## Whole-cell proteome of the human induced pluripotent stem cell line 414C2 (1 to 401 of 4013)

Induced pluripotent stem cells are somatic cells reprogrammed to an embryonic-like state that can self-renew and give rise to all three germ layers. Here, cultured cells of the human iPSC line 414C2 were analysed without fractionation, by single-shot LC-MS/MS on a two-metre monolithic silica C18 column. Proteins are ranked by the number of spectra matched to them.

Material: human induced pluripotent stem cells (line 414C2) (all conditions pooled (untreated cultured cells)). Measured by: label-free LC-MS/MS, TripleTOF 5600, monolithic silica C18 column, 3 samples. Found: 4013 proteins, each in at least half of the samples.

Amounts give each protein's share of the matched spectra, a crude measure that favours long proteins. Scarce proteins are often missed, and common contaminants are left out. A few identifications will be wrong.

gene name	description	share (%)
ACTB	Actin, cytoplasmic 1	0.88
HSP90AB1	Heat shock protein HSP 90-beta	0.68
TUBB	Tubulin beta chain	0.62
ENO1	Alpha-enolase	0.57
PRKDC	DNA-dependent protein kinase catalytic subunit	0.57
FLNA	Filamin-A	0.55
FASN	Fatty acid synthase	0.49
EEF2	Elongation factor 2	0.47
DYNC1H1	Cytoplasmic dynein 1 heavy chain 1	0.44
TUBA1B	Tubulin alpha-1B chain	0.39
MYH10	Myosin-10	0.38
HSPD1	60 kDa heat shock protein, mitochondrial	0.35
CLTC	Clathrin heavy chain 1	0.35
EEF1A1	Elongation factor 1-alpha 1	0.33
SPTAN1	Spectrin alpha chain, non-erythrocytic 1	0.31
HSPA8	Heat shock cognate 71 kDa protein	0.31
H3C1	Histone H3.1	0.3
GAPDH	Glyceraldehyde-3-phosphate dehydrogenase	0.29
MYH9	Myosin-9	0.27
FLNB	Filamin-B	0.27
HNRNPK	Heterogeneous nuclear ribonucleoprotein K	0.27
PKM	Pyruvate kinase PKM	0.27
HSP90AA1	Heat shock protein HSP 90-alpha	0.26
UBA1	Ubiquitin-like modifier-activating enzyme 1	0.25
ALDOA	Fructose-bisphosphate aldolase A	0.25
HSPA5	Endoplasmic reticulum chaperone BiP	0.24
XRCC5	X-ray repair cross-complementing protein 5	0.24
LRPPRC	Leucine-rich PPR motif-containing protein, mitochondrial	0.24
DHX9	ATP-dependent RNA helicase A	0.24
SPTBN1	Spectrin beta chain, non-erythrocytic 1	0.24
PDIA3	Protein disulfide-isomerase A3	0.24
TKT	Transketolase	0.23
SNRNP200	U5 small nuclear ribonucleoprotein 200 kDa helicase	0.23
PARP1	Poly [ADP-ribose] polymerase 1	0.23
VCP	Transitional endoplasmic reticulum ATPase	0.22
ACTN4	Alpha-actinin-4	0.22
CALR	Calreticulin	0.22
VCL	Vinculin	0.22
H4C1	Histone H4	0.22
PPIA	Peptidyl-prolyl cis-trans isomerase A	0.21
HSP90B1	Endoplasmin	0.21
PRPF8	Pre-mRNA-processing-splicing factor 8	0.21
XRCC6	X-ray repair cross-complementing protein 6	0.21
LDHB	L-lactate dehydrogenase B chain	0.21
TRIM28	Transcription intermediary factor 1-beta	0.2
NCL	Nucleolin	0.2
CAND1	Cullin-associated NEDD8-dissociated protein 1	0.2
PTBP1	Polypyrimidine tract-binding protein 1	0.2
NASP	Nuclear autoantigenic sperm protein	0.2
ATP5F1A	ATP synthase F(1) complex subunit alpha, mitochondrial	0.2
YWHAE	14-3-3 protein epsilon	0.19
UGP2	UTP--glucose-1-phosphate uridylyltransferase	0.19
ATP5F1B	ATP synthase F(1) complex subunit beta, mitochondrial	0.19
HSPA9	Stress-70 protein, mitochondrial	0.19
GANAB	Neutral alpha-glucosidase AB	0.19
HNRNPA2B1	Heterogeneous nuclear ribonucleoproteins A2/B1	0.19
HNRNPU	Heterogeneous nuclear ribonucleoprotein U	0.19
DPYSL2	Dihydropyrimidinase-related protein 2	0.18
PHGDH	D-3-phosphoglycerate dehydrogenase	0.18
ILF3	Interleukin enhancer-binding factor 3	0.18
SET	Protein SET	0.18
XPO1	Exportin-1	0.18
DPYSL3	Dihydropyrimidinase-related protein 3	0.18
SERPINH1	Serpin H1	0.18
HSPA4	Heat shock 70 kDa protein 4	0.18
HNRNPA1	Heterogeneous nuclear ribonucleoprotein A1	0.18
EZR	Ezrin	0.17
ATIC	Bifunctional purine biosynthesis protein ATIC	0.17
HNRNPM	Heterogeneous nuclear ribonucleoprotein M	0.17
DDX17	Probable ATP-dependent RNA helicase DDX17	0.17
TOP2A	DNA topoisomerase 2-alpha	0.17
CCT7	T-complex protein 1 subunit eta	0.17
GCN1	Stalled ribosome sensor GCN1	0.17
CSE1L	Exportin-2	0.17
HNRNPC	Heterogeneous nuclear ribonucleoproteins C1/C2	0.17
EIF4A1	Eukaryotic initiation factor 4A-I	0.16
CCT8	T-complex protein 1 subunit theta	0.16
SND1	Staphylococcal nuclease domain-containing protein 1	0.15
LMNB1	Lamin-B1	0.15
AASS	Alpha-aminoadipic semialdehyde synthase, mitochondrial	0.15
EPRS1	Bifunctional glutamate/proline--tRNA ligase	0.15
KRT8	Keratin, type II cytoskeletal 8	0.15
MATR3	Matrin-3	0.15
CCT2	T-complex protein 1 subunit beta	0.15
UBR4	E3 ubiquitin-protein ligase UBR4	0.15
TLN1	Talin-1	0.15
GTF2I	General transcription factor II-I	0.15
IQGAP1	Ras GTPase-activating-like protein IQGAP1	0.15
PDIA6	Protein disulfide-isomerase A6	0.15
RPL4	Large ribosomal subunit protein uL4	0.15
TCP1	T-complex protein 1 subunit alpha	0.15
KPNB1	Importin subunit beta-1	0.15
SF3B1	Splicing factor 3B subunit 1	0.15
HUWE1	E3 ubiquitin-protein ligase HUWE1	0.15
NUMA1	Nuclear mitotic apparatus protein 1	0.14
PRDX1	Peroxiredoxin-1	0.14
RPS3	Small ribosomal subunit protein uS3	0.14
IARS1	Isoleucine--tRNA ligase, cytoplasmic	0.14
IPO5	Importin-5	0.14
SRSF1	Serine/arginine-rich splicing factor 1	0.14
CCT3	T-complex protein 1 subunit gamma	0.14
LARS1	Leucine--tRNA ligase, cytoplasmic	0.14
PGK1	Phosphoglycerate kinase 1	0.14
SYNCRIP	Heterogeneous nuclear ribonucleoprotein Q	0.14
PDIA4	Protein disulfide-isomerase A4	0.14
CAD	Multifunctional protein CAD	0.14
HNRNPL	Heterogeneous nuclear ribonucleoprotein L	0.14
ILF2	Interleukin enhancer-binding factor 2	0.14
MDH2	Malate dehydrogenase, mitochondrial	0.14
MCM2	DNA replication licensing factor MCM2	0.13
DDX39B	Spliceosome RNA helicase DDX39B	0.13
PFN1	Profilin-1	0.13
NPM1	Nucleophosmin	0.13
SUPT16H	FACT complex subunit SPT16	0.13
GDI2	Rab GDP dissociation inhibitor beta	0.13
P4HB	Protein disulfide-isomerase	0.13
MCM4	DNA replication licensing factor MCM4	0.13
L1TD1	LINE-1 type transposase domain-containing protein 1	0.13
KPNA2	Importin subunit alpha-1	0.13
TPI1	Triosephosphate isomerase	0.13
RACK1	Small ribosomal subunit protein RACK1	0.13
YWHAZ	14-3-3 protein zeta/delta	0.13
SF3B3	Splicing factor 3B subunit 3	0.13
CCT4	T-complex protein 1 subunit delta	0.13
CCT5	T-complex protein 1 subunit epsilon	0.13
MCM6	DNA replication licensing factor MCM6	0.13
MSH6	DNA mismatch repair protein Msh6	0.13
SHMT2	Serine hydroxymethyltransferase, mitochondrial	0.13
TPR	Nucleoprotein TPR	0.13
AARS1	Alanine--tRNA ligase, cytoplasmic	0.13
DDX1	ATP-dependent RNA helicase DDX1	0.13
PAICS	Bifunctional phosphoribosylaminoimidazole carboxylase/phosphoribosylaminoimidazole succinocarboxamide synthetase	0.13
HNRNPH1	Heterogeneous nuclear ribonucleoprotein H	0.13
RPS4X	Small ribosomal subunit protein eS4, X isoform	0.12
TARS1	Threonine--tRNA ligase 1, cytoplasmic	0.12
MCM3	DNA replication licensing factor MCM3	0.12
RANBP2	E3 SUMO-protein ligase RanBP2	0.12
DDX21	Nucleolar RNA helicase 2	0.12
MARS1	Methionine--tRNA ligase, cytoplasmic	0.12
HYOU1	Hypoxia up-regulated protein 1	0.12
DHX15	ATP-dependent RNA helicase DHX15	0.12
PSMD2	26S proteasome non-ATPase regulatory subunit 2	0.12
MTHFD1	C-1-tetrahydrofolate synthase, cytoplasmic	0.12
GART	Trifunctional purine biosynthetic protein adenosine-3	0.12
MAP4	Microtubule-associated protein 4	0.12
PLS3	Plastin-3	0.12
CCT6A	T-complex protein 1 subunit zeta	0.12
MDN1	Midasin	0.12
CFL1	Cofilin-1	0.11
RPN1	Dolichyl-diphosphooligosaccharide--protein glycosyltransferase subunit 1	0.11
HSD17B4	Peroxisomal multifunctional enzyme type 2	0.11
RPLP0	Large ribosomal subunit protein uL10	0.11
MKI67	Proliferation marker protein Ki-67	0.11
H2BC11	Histone H2B type 1-J	0.11
ATP1A1	Sodium/potassium-transporting ATPase subunit alpha-1	0.11
PGAM1	Phosphoglycerate mutase 1	0.11
MCM7	DNA replication licensing factor MCM7	0.11
PCBP1	Poly(rC)-binding protein 1	0.11
HNRNPA3	Heterogeneous nuclear ribonucleoprotein A3	0.11
DDX5	Probable ATP-dependent RNA helicase DDX5	0.11
PRDX6	Peroxiredoxin-6	0.11
SSB	Lupus La protein	0.11
WDR1	WD repeat-containing protein 1	0.11
EEF1G	Elongation factor 1-gamma	0.11
IGF2BP1	Insulin-like growth factor 2 mRNA-binding protein 1	0.11
EFTUD2	116 kDa U5 small nuclear ribonucleoprotein component	0.11
MSH2	DNA mismatch repair protein Msh2	0.11
IGF2BP3	Insulin-like growth factor 2 mRNA-binding protein 3	0.11
H2AX	Histone H2AX	0.11
USP9X	Ubiquitin carboxyl-terminal hydrolase 9X	0.11
FKBP4	Peptidyl-prolyl cis-trans isomerase FKBP4	0.11
CHD4	Chromodomain-helicase-DNA-binding protein 4	0.1
ACLY	ATP-citrate synthase	0.1
EIF3A	Eukaryotic translation initiation factor 3 subunit A	0.1
VDAC1	Non-selective voltage-gated ion channel VDAC1	0.1
DNMT3B	DNA (cytosine-5)-methyltransferase 3B	0.1
DDX3X	ATP-dependent RNA helicase DDX3X	0.1
HNRNPD	Heterogeneous nuclear ribonucleoprotein D0	0.1
KRT18	Keratin, type I cytoskeletal 18	0.1
PSMD1	26S proteasome non-ATPase regulatory subunit 1	0.1
RCC2	Protein RCC2	0.1
RPS3A	Small ribosomal subunit protein eS1	0.1
PHB1	Prohibitin 1	0.1
GMPS	GMP synthase [glutamine-hydrolyzing]	0.1
LDHA	L-lactate dehydrogenase A chain	0.1
COPA	Coatomer subunit alpha	0.1
MACF1	Microtubule-actin cross-linking factor 1, isoforms 1/2/3/4/5	0.1
CKAP5	Cytoskeleton-associated protein 5	0.1
RPSA	Small ribosomal subunit protein uS2	0.1
CKB	Creatine kinase B-type	0.1
PPP2R1A	Serine/threonine-protein phosphatase 2A 65 kDa regulatory subunit A alpha isoform	0.1
PA2G4	Proliferation-associated protein 2G4	0.099
YARS1	Tyrosine--tRNA ligase, cytoplasmic	0.099
CLIC4	Chloride intracellular channel protein 4	0.099
HMGB1	High mobility group protein B1	0.099
FSCN1	Fascin	0.099
KHSRP	Far upstream element-binding protein 2	0.098
ACTN1	Alpha-actinin-1	0.098
RBBP7	Histone-binding protein RBBP7	0.098
HK1	Hexokinase-1	0.097
CANX	Calnexin	0.096
PABPC1	Polyadenylate-binding protein 1	0.096
GSTP1	Glutathione S-transferase P	0.096
SMARCA5	SWI/SNF-related matrix-associated actin-dependent regulator of chromatin subfamily A member 5	0.096
RPL6	Large ribosomal subunit protein eL6	0.096
PSAT1	Phosphoserine aminotransferase	0.095
SSRP1	FACT complex subunit SSRP1	0.095
CTNNA1	Catenin alpha-1	0.094
PSIP1	PC4 and SFRS1-interacting protein	0.094
PGD	6-phosphogluconate dehydrogenase, decarboxylating	0.094
SERBP1	SERPINE1 mRNA-binding protein 1	0.094
VARS1	Valine--tRNA ligase	0.094
SFPQ	Splicing factor, proline- and glutamine-rich	0.093
DARS1	Aspartate--tRNA ligase, cytoplasmic	0.093
RPS2	Small ribosomal subunit protein uS5	0.093
NUP205	Nuclear pore complex protein Nup205	0.093
AHCY	Adenosylhomocysteinase	0.092
HSPH1	Heat shock protein 105 kDa	0.092
ANXA5	Annexin A5	0.092
RPN2	Dolichyl-diphosphooligosaccharide--protein glycosyltransferase subunit 2	0.092
PDCD11	Protein RRP5 homolog	0.091
RPL7A	Large ribosomal subunit protein eL8	0.091
GARS1	Glycine--tRNA ligase	0.091
DDB1	DNA damage-binding protein 1	0.09
EIF4G1	Eukaryotic translation initiation factor 4 gamma 1	0.09
MCM5	DNA replication licensing factor MCM5	0.09
MAP1B	Microtubule-associated protein 1B	0.09
GPI	Glucose-6-phosphate isomerase	0.089
AP2B1	AP-2 complex subunit beta	0.089
PHB2	Prohibitin-2	0.089
CNDP2	Cytosolic non-specific dipeptidase	0.089
EIF3B	Eukaryotic translation initiation factor 3 subunit B	0.088
APEX1	DNA repair nuclease/redox regulator APEX1	0.088
ECPAS	Proteasome adapter and scaffold protein ECM29	0.087
KRT19	Keratin, type I cytoskeletal 19	0.087
RAN	GTP-binding nuclear protein Ran	0.085
SLC25A5	ADP/ATP translocase 2	0.085
SF3A1	Splicing factor 3A subunit 1	0.085
STIP1	Stress-induced-phosphoprotein 1	0.084
SMC1A	Structural maintenance of chromosomes protein 1A	0.084
SMC3	Structural maintenance of chromosomes protein 3	0.083
LIN28A	Protein lin-28 homolog A	0.083
RPLP1	Large ribosomal subunit protein P1	0.083
PRDX2	Peroxiredoxin-2	0.083
PRPF19	Pre-mRNA-processing factor 19	0.082
GOT2	Aspartate aminotransferase, mitochondrial	0.082
LRRC47	Leucine-rich repeat-containing protein 47	0.082
PTMA	Prothymosin alpha	0.081
ADAR	Double-stranded RNA-specific adenosine deaminase	0.081
MYBBP1A	Myb-binding protein 1A	0.081
ARF1	ADP-ribosylation factor 1	0.08
PLEC	Plectin	0.08
SF3B2	Splicing factor 3B subunit 2	0.08
NUP155	Nuclear pore complex protein Nup155	0.08
CNN3	Calponin-3	0.079
RARS1	Arginine--tRNA ligase, cytoplasmic	0.079
RPL7	Large ribosomal subunit protein uL30	0.079
HNRNPR	Heterogeneous nuclear ribonucleoprotein R	0.079
RPS12	Small ribosomal subunit protein eS12	0.078
ANXA2	Annexin A2	0.078
TRIM71	E3 ubiquitin-protein ligase TRIM71	0.078
TNPO1	Transportin-1	0.078
NUDT21	Cleavage and polyadenylation specificity factor subunit 5	0.078
RPL3	Large ribosomal subunit protein uL3	0.078
PSMC3	26S proteasome regulatory subunit 6A	0.078
IMPDH2	Inosine-5'-monophosphate dehydrogenase 2	0.078
HSPA1A	Heat shock 70 kDa protein 1A	0.077
RPS8	Small ribosomal subunit protein eS8	0.077
NPEPPS	Puromycin-sensitive aminopeptidase	0.077
C1QBP	Complement component 1 Q subcomponent-binding protein, mitochondrial	0.076
ANXA6	Annexin A6	0.076
TOP2B	DNA topoisomerase 2-beta	0.076
DDX18	ATP-dependent RNA helicase DDX18	0.076
COPG2	Coatomer subunit gamma-2	0.076
PTBP2	Polypyrimidine tract-binding protein 2	0.076
VDAC2	Non-selective voltage-gated ion channel VDAC2	0.076
HNRNPF	Heterogeneous nuclear ribonucleoprotein F	0.076
RBMX	RNA-binding motif protein, X chromosome	0.074
UBA2	SUMO-activating enzyme subunit 2	0.074
NONO	Non-POU domain-containing octamer-binding protein	0.074
PFAS	Phosphoribosylformylglycinamidine synthase	0.074
HEATR1	HEAT repeat-containing protein 1	0.074
RIF1	Telomere-associated protein RIF1	0.074
EIF5A	Eukaryotic translation initiation factor 5A-1	0.074
SMARCC1	SWI/SNF complex subunit SMARCC1	0.074
DBN1	Drebrin	0.074
TPM4	Tropomyosin alpha-4 chain	0.073
RPA1	Replication protein A 70 kDa DNA-binding subunit	0.073
SLC25A13	Electrogenic aspartate/glutamate antiporter SLC25A13, mitochondrial	0.072
PDCD6IP	Programmed cell death 6-interacting protein	0.072
TUFM	Elongation factor Tu, mitochondrial	0.072
PPP1CA	Serine/threonine-protein phosphatase PP1-alpha catalytic subunit	0.072
SRRM2	Serine/arginine repetitive matrix protein 2	0.072
HCFC1	Host cell factor 1	0.071
NAT10	RNA cytidine acetyltransferase	0.071
MDH1	Malate dehydrogenase, cytoplasmic	0.071
G3BP1	Ras GTPase-activating protein-binding protein 1	0.071
PEBP1	Phosphatidylethanolamine-binding protein 1	0.071
HDLBP	Vigilin	0.071
NARS1	Asparagine--tRNA ligase, cytoplasmic	0.071
NOMO2	BOS complex subunit NOMO2	0.071
IPO7	Importin-7	0.071
UGDH	UDP-glucose 6-dehydrogenase	0.071
QARS1	Glutamine--tRNA ligase	0.071
ALDH7A1	Alpha-aminoadipic semialdehyde dehydrogenase	0.07
YBX1	Y-box-binding protein 1	0.07
PRMT1	Protein arginine N-methyltransferase 1	0.07
RUVBL2	RuvB-like 2	0.07
LTA4H	Leukotriene A-4 hydrolase	0.07
NUP93	Nuclear pore complex protein Nup93	0.07
PSMC2	26S proteasome regulatory subunit 7	0.07
SLC3A2	Amino acid transporter heavy chain SLC3A2	0.07
EEF1D	Elongation factor 1-delta	0.069
EIF4A3	Eukaryotic initiation factor 4A-III	0.069
CCAR2	Cell cycle and apoptosis regulator protein 2	0.069
USP5	Ubiquitin carboxyl-terminal hydrolase 5	0.069
TOP1	DNA topoisomerase 1	0.069
CTSD	Cathepsin D	0.069
AKR1B1	Aldo-keto reductase family 1 member B1	0.068
RPS7	Small ribosomal subunit protein eS7	0.068
UCHL1	Ubiquitin carboxyl-terminal hydrolase isozyme L1	0.068
CTNNB1	Catenin beta-1	0.068
TJP1	Tight junction protein 1	0.068
UGGT1	UDP-glucose:glycoprotein glucosyltransferase 1	0.068
ACACA	Acetyl-CoA carboxylase 1	0.068
FUBP1	Far upstream element-binding protein 1	0.068
ABCE1	ATP-binding cassette sub-family E member 1	0.067
HMGA1	High mobility group protein HMG-I/HMG-Y	0.067
RPS9	Small ribosomal subunit protein uS4	0.067
COPB1	Coatomer subunit beta	0.067
MSN	Moesin	0.067
CAP1	Adenylyl cyclase-associated protein 1	0.067
TMPO	Lamina-associated polypeptide 2, isoform alpha	0.067
HNRNPUL2	Heterogeneous nuclear ribonucleoprotein U-like protein 2	0.067
STRAP	Serine-threonine kinase receptor-associated protein	0.067
ETF1	Eukaryotic peptide chain release factor subunit 1	0.067
WDHD1	WD repeat and HMG-box DNA-binding protein 1	0.067
UPF1	Regulator of nonsense transcripts 1	0.066
H1-3	Histone H1.3	0.066
CTSC	Dipeptidyl peptidase 1	0.066
PARK7	Parkinson disease protein 7	0.066
NOP56	Nucleolar protein 56	0.066
PSMC1	26S proteasome regulatory subunit 4	0.066
IMMT	MICOS complex subunit MIC60	0.066
SOD1	Superoxide dismutase [Cu-Zn]	0.066
EIF3E	Eukaryotic translation initiation factor 3 subunit E	0.066
PSMC4	26S proteasome regulatory subunit 6B	0.065
ATP2A2	Sarcoplasmic/endoplasmic reticulum calcium ATPase 2	0.065
HMGB3	High mobility group protein B3	0.065
YWHAQ	14-3-3 protein theta	0.064
TRAP1	Heat shock protein 75 kDa, mitochondrial	0.064
USP7	Ubiquitin carboxyl-terminal hydrolase 7	0.064
IDH1	Isocitrate dehydrogenase [NADP] cytoplasmic	0.063
PSMD11	26S proteasome non-ATPase regulatory subunit 11	0.063
CALM1	Calmodulin-1	0.063
PSMD6	26S proteasome non-ATPase regulatory subunit 6	0.063
HADHA	Trifunctional enzyme subunit alpha, mitochondrial	0.063
RRP12	RRP12-like protein	0.063
HK2	Hexokinase-2	0.063
RSL1D1	Ribosomal L1 domain-containing protein 1	0.062
PUF60	Poly(U)-binding-splicing factor PUF60	0.062
ALDH18A1	Delta-1-pyrroline-5-carboxylate synthase	0.062
TTLL12	Tubulin--tyrosine ligase-like protein 12	0.062
PCNA	Proliferating cell nuclear antigen	0.062
WARS1	Tryptophan--tRNA ligase, cytoplasmic	0.062
AIFM1	Apoptosis-inducing factor 1, mitochondrial	0.062
TPP2	Tripeptidyl-peptidase 2	0.062
IGF2R	Cation-independent mannose-6-phosphate receptor	0.062
ACIN1	Apoptotic chromatin condensation inducer in the nucleus	0.062
CBR1	Carbonyl reductase [NADPH] 1	0.062
RRBP1	Ribosome-binding protein 1	0.062
API5	Apoptosis inhibitor 5	0.062
SMARCA4	SWI/SNF-related matrix-associated actin-dependent regulator of chromatin subfamily A member 4	0.062
CS	Citrate synthase, mitochondrial	0.062
RPL12	Large ribosomal subunit protein uL11	0.062
PRDX4	Peroxiredoxin-4	0.062
GLG1	Golgi apparatus protein 1	0.062
GNB1	Guanine nucleotide-binding protein G(I)/G(S)/G(T) subunit beta-1	0.061
RBM14	RNA-binding protein 14	0.061
YWHAG	14-3-3 protein gamma	0.061
NOP58	Nucleolar protein 58	0.061
ACO2	Aconitate hydratase, mitochondrial	0.061
H2AZ1	Histone H2A.Z	0.061
RPL9	Large ribosomal subunit protein uL6	0.06
PSMD13	26S proteasome non-ATPase regulatory subunit 13	0.06
XPO5	Exportin-5	0.06
RPL10A	Large ribosomal subunit protein uL1	0.06
PSMA7	Proteasome subunit alpha type-7	0.06
ERP29	Endoplasmic reticulum resident protein 29	0.06
APRT	Adenine phosphoribosyltransferase	0.06
HMGB2	High mobility group protein B2	0.06
LMNB2	Lamin-B2	0.06
SF3A3	Splicing factor 3A subunit 3	0.06
SERPINB9	Serpin B9	0.06
H1-5	Histone H1.5	0.06
EIF2S3	Eukaryotic translation initiation factor 2 subunit 3	0.059
MACROH2A1	Core histone macro-H2A.1	0.059
CTBP2	C-terminal-binding protein 2	0.059
EIF3C	Eukaryotic translation initiation factor 3 subunit C	0.059
RPL5	Large ribosomal subunit protein uL18	0.059
UQCRC1	Cytochrome b-c1 complex subunit 1, mitochondrial	0.059

The top of the list is made up of cytoskeletal proteins, chaperones, glycolytic enzymes and translation factors. Fatty acid synthase ranks high, and so do nuclear proteins such as DNA-PKcs, TRIM28 and NASP, in keeping with rapidly dividing, lipogenic pluripotent cells. Spectral counting favours large proteins, so very long polypeptides such as DNA-PKcs, cytoplasmic dynein heavy chain and filamin-A rank higher than their molar amounts would suggest.